## Ibrutinib (10 nM) engagement of kinases in live human MV4-11 cells by XO44 probe competition

Ibrutinib is a first-generation covalent BTK inhibitor that binds Cys481. MV4-11 acute myeloid leukaemia cells were pretreated with 10 nM ibrutinib or vehicle and then labelled with XO44, a probe that reacts with the conserved catalytic lysine of many kinases. Probe-labelled proteins were enriched and quantified label-free, so kinases bound by ibrutinib show reduced capture.

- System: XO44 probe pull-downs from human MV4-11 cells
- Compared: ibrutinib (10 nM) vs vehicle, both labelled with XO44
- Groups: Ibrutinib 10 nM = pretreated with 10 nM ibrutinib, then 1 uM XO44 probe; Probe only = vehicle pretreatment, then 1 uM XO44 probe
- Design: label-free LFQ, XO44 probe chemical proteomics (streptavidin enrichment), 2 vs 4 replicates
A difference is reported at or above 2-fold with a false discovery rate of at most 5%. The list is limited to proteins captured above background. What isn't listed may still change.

Of 195 proteins compared, none was higher and 2 lower in “Ibrutinib 10 nM” than in “Probe only”.

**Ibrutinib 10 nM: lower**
gene,fold change,consistent replicates
BTK,15×,2/2
TEC,5.9×,2/2

At this low dose, BTK and TEC, two Tec-family kinases with the Cys481-equivalent cysteine, are already competed.